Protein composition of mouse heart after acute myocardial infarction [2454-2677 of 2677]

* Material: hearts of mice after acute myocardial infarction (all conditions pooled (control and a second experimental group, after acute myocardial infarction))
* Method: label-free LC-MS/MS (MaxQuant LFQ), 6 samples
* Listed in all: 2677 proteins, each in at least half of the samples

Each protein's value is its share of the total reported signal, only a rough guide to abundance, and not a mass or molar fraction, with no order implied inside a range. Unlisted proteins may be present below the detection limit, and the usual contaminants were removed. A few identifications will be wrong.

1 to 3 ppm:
* Aak1 [Q3UHJ0]
* Abcf3 [Q8K268]
* Agps [Q8C0I1]
* Ap3d1 [O54774]
* Ap3m1 [Q9JKC8]
* Apex1 [P28352]
* Arfgap1 [Q9EPJ9]
* Atp6v0a1 [Q9Z1G4]
* Atp6v0d1 [P51863]
* Babam2 [Q8K3W0]
* Bax [Q07813]
* Bicd2 [Q921C5]
* Bin1 [O08539]
* Bin2 [D3Z6Q9]
* Blmh [Q8R016]
* Bola2 [Q8BGS2]
* Brk1 [Q91VR8]
* Cbx1 [P83917]
* Cd177 [Q8R2S8]
* Cdipt [Q8VDP6]
* Celf1 [P28659]
* Chmp3 [Q9CQ10]
* Chp1 [P61022]
* Clint1 [Q99KN9]
* Ctsg [P28293]
* Dnajb2 [Q9QYI5]
* Drg1 [P32233]
* Ebp [P70245]
* Efemp2 [Q9WVJ9]
* Epb42 [P49222]
* Eps15 [P42567]
* Eps15l1 [Q60902]
* Faf1 [P54731]
* Fam114a1 [Q9D281]
* Fam98b [Q80VD1]
* Fcgr2 [P08101]
* Fkbp7 [O54998]
* Fnta [Q61239]
* Gbp9 [Q8BTS3]
* Get4 [Q9D1H7]
* Gmfg [Q9ERL7]
* Gmpr2 [Q99L27]
* Gmps [Q3THK7]
* Gstt1 [Q64471]
* Guk1 [Q64520]
* Hars2 [Q99KK9]
* Hcfc1 [Q61191]
* Hk3 [Q3TRM8]
* Homer1 [Q9Z2Y3]
* Igbp1 [Q61249]
* Ikbip [Q9DBZ1]
* Inpp1 [P49442]
* Ipo4 [Q8VI75]
* Ipo9 [Q91YE6]
* Itgb1bp2 [Q9R000]
* Itm2b [O89051]
* Lamtor2 [Q9JHS3]
* Lancl1 [O89112]
* Lipa [Q9Z0M5]
* Loxl1 [P97873]
* Lrrc10 [Q8K3W2]
* Lrrc47 [Q505F5]
* M6pr [P24668]
* Map1b [P14873]
* Map2k4 [P47809]
* Mrps25 [Q9D125]
* Mtm1 [Q9Z2C5]
* Mtrex [Q9CZU3]
* Myo1f [P70248]
* Myof [Q69ZN7]
* Nckap1 [P28660]
* Ncstn [P57716]
* Nenf [Q9CQ45]
* Nfkb1 [P25799]
* Nherf1 [P70441]
* Nif3l1 [Q9EQ80]
* Nisch [Q80TM9]
* Nme3 [Q9WV85]
* Nrbp1 [Q99J45]
* Nsun2 [Q1HFZ0]
* Nudt5 [Q9JKX6]
* Numa1 [E9Q7G0]
* Nup62 [Q63850]
* P3h1 [Q3V1T4]
* Pdcl3 [Q8BVF2]
* Pdlim4 [P70271]
* Pdxk [Q8K183]
* Pfas [Q5SUR0]
* Pglyrp1 [O88593]
* Pglyrp2 [Q8VCS0]
* Pin4 [Q9CWW6]
* Ppfibp1 [Q8C8U0]
* Ppm1g [Q61074]
* Ppme1 [Q8BVQ5]
* Prkab2 [Q6PAM0]
* Psip1 [Q99JF8]
* Psmb10 [O35955]
* Psmd5 [Q8BJY1]
* Psmg1 [Q9JK23]
* Ptbp3 [Q8BHD7]
* Ptpn1 [P35821]
* Ptx3 [P48759]
* QNG1 [G3X8U3]
* Qrsl1 [Q9CZN8]
* Rarres2 [Q9DD06]
* Rbm25 [B2RY56]
* Rbpms2 [Q8VC52]
* Rock2 [P70336]
* RtcA [Q9D7H3]
* Sdf2l1 [Q9ESP1]
* Sec24b [Q80ZX0]
* Sephs1 [Q8BH69]
* Septin4 [P28661]
* Sf1 [Q64213]
* Sf3a2 [Q62203]
* Sf3b5 [Q923D4]
* Sirpa [P97797]
* Skic8 [Q9ERF3]
* Slc38a2 [Q8CFE6]
* Slk [O54988]
* Snrnp40 [Q6PE01]
* Snrpa [Q62189]
* Sra1 [Q80VJ2]
* Srsf10 [Q9R0U0]
* Stxbp1 [O08599]
* Sun1 [Q9D666]
* Tacc2 [Q9JJG0]
* Tcea1 [P10711]
* Tgfb1i1 [Q62219]
* Them4 [Q3UUI3]
* Tmem214 [Q8BM55]
* Tnfaip8 [Q921Z5]
* Top1 [Q04750]
* Tra2a [Q6PFR5]
* Trappc3 [O55013]
* Tsn [Q62348]
* Uap1 [Q91YN5]
* Uap1l1 [Q3TW96]
* Uba5 [Q8VE47]
* Ube2k [P61087]
* Usp4 [P35123]
* Vbp1 [P61759]
* Wdfy1 [E9Q4P1]
* Yif1a [Q91XB7]
* Zfpl1 [Q9DB43]

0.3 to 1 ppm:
* Abhd12 [Q99LR1]
* Ago2 [Q8CJG0]
* Akt1s1 [Q9D1F4]
* Ap1g1 [P22892]
* Ap1m1 [P35585]
* Arhgef2 [Q60875]
* Atp6v1d [P57746]
* Birc6 [O88738]
* Brox [Q8K2Q7]
* Bud31 [Q6PGH1]
* Ccdc25 [Q78PG9]
* Col14a1 [Q80X19]
* Col8a1 [Q00780]
* Commd3 [Q63829]
* Commd6 [Q3V4B5]
* Comtd1 [Q8BIG7]
* Cspg4 [Q8VHY0]
* Cthrc1 [Q9D1D6]
* Cul3 [Q9JLV5]
* Dctn5 [Q9QZB9]
* Ddx46 [Q569Z5]
* Dpp9 [Q8BVG4]
* Enoph1 [Q8BGB7]
* Epn3/Epn1 [Q91W69]
* Fhod3 [Q76LL6]
* Gabarap/Gabarapl1/Gabarapl2 [Q9DCD6]
* Git2 [Q9JLQ2]
* Golga2 [Q921M4]
* Gsk3a [Q2NL51]
* Gvin1 [Q80SU7]
* H2ac21 [Q64522]
* Hexb [P20060]
* Iah1 [Q9DB29]
* Ighv7-3 [P01786]
* Klhl31 [Q8BWA5]
* Luc7l3 [Q5SUF2]
* Mia3 [Q8BI84]
* Mms19 [Q9D071]
* Mrpl18 [Q9CQL5]
* Myg1 [Q9JK81]
* Naa10/Naa11 [Q9QY36]
* Nagk [Q9QZ08]
* Ncf4 [P97369]
* Nup155 [Q99P88]
* Ogfr [Q99PG2]
* Otud6b [Q8K2H2]
* Pdxdc1 [Q99K01]
* Pecr [Q99MZ7]
* Plcg2 [Q8CIH5]
* Plod2 [Q9R0B9]
* Pnpo [Q91XF0]
* Polr2b [Q8CFI7]
* Prune2 [Q52KR3]
* Psat1 [Q99K85]
* Ptpmt1 [Q66GT5]
* Rftn1 [Q6A0D4]
* Rrm1 [P07742]
* Scpep1 [Q920A5]
* Serpinb9 [O08797]
* Smarcc2/Smarcc1 [Q6PDG5]
* Snx12 [O70493]
* Ssrp1 [Q08943]
* Stab1 [Q8R4Y4]
* Stat6 [P52633]
* Syne1 [Q6ZWR6]
* Tapbp [Q9R233]
* Top2b [Q64511]
* Trim25 [Q61510]
* Trip10 [Q8CJ53]
* Tsc22d1/Tsc22d2 [P62500]
* Ttll12 [Q3UDE2]
* Uchl5 [Q9WUP7]
* Ugt1a7 [Q6ZQM8]
* Umps [P13439]
* Vav1 [P27870]
* Vps35l [Q8BWQ6]
* Yars2 [Q8BYL4]

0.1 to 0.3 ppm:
* Gucy1b1 [O54865]
* Ptpn23 [Q6PB44]